**Capn3 Calpain-3 in Mus musculus [Q64691]**

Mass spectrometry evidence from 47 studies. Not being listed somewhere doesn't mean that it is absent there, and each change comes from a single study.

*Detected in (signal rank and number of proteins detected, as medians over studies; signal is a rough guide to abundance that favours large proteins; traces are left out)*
* lens  #30 of 3100 (2 studies, 26 to 35)
* lens fiber cells  #97 of 2300 (1 study)
* diaphragm  #470 of 6100 (1 study)
* muscle  #480 of 2200 (2 studies, 450 to 510)
* muscle-tendon junction  #660 of 3400 (1 study)
* quadriceps muscle  #690 of 3100 (3 studies, 600 to 1300)
* triceps brachii muscle  #600 of 2000 (1 study)
* rectus femoris muscle  #720 of 2700 (1 study)
* skeletal muscle  #820 of 3300 (15 studies, middle half 590 to 1000)
* extensor digitorum longus muscle  #870 of 3400 (2 studies, 810 to 920)
* soleus muscle  #980 of 4200 (7 studies, 740 to 1700)
* gastrocnemius muscle  #890 of 3100 (6 studies, 820 to 1300)
* small intestine  #1200 of 5200 (1 study)
* tibialis anterior muscle  #820 of 2000 (3 studies, 500 to 840)
* flexor digitorum brevis muscle  #930 of 1700 (1 study)
* tendon  #1700 of 3600 (1 study)
* C2C12 myotubes  #2300 of 5300 (2 studies, 1500 to 3200)
* microglia  #4700 of 7000 (3 studies, 3900 to 4900)
* muscle stem cells  #4700 of 6900 (1 study)

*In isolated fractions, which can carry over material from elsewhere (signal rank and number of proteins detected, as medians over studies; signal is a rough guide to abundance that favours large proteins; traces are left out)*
* skeletal muscle, soluble fraction  #840 of 3100 (1 study)

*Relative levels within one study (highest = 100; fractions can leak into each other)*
* skeletal muscle 100, small intestine 67, bone marrow 8

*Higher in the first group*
* white adipose tissue of mice | 5% protein vs 20% protein diet, both high-carbohydrate, wild type | 3x (n=4)

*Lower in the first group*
* C2C12 mouse myotubes | T-cadherin siRNA vs control siRNA | 2x (n=4)
* C2C12 mouse myotubes | sorafenib vs DMSO | quantified only in DMSO control (n=3)
* gastrocnemius muscle of adult male mice | COX10 knockout vs wild type | 1.9x (n=3)
* whole lenses of postnatal day 1 C57BL/6J mice | K6W-Ub transgenic vs wild type, at postnatal day 1 | 1.5x (n=3)
* whole lenses of postnatal day 30 C57BL/6J mice vs whole lenses of postnatal day 1 C57BL/6J mice | postnatal day 30 vs postnatal day 1, wild type | 3.2x (n=3)
* CD11b-positive microglia isolated from cerebrum of mice | APP NL-G-F knock-in vs wild type, 12 months old | 1.5x (n=3)

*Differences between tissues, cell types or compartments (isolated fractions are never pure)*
* soleus muscle of mice, dissected into parts | tendon vs central muscle | 3.8x lower (n=4)
* soleus muscle of mice, dissected into parts | tendon vs muscle-tendon junction | 2.9x lower (n=4)